Neurospora crassa NCU09442 – DUF757 domain-containing protein

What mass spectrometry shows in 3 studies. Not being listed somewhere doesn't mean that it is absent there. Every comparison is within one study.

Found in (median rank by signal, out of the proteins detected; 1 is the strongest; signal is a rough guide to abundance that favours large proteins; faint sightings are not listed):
conidia — no. 980 of 3600 (1 study)
cultured cells — no. 1000 of 3200 (2 studies, 840 to 1200)
mycelium — no. 1200 of 3600 (1 study)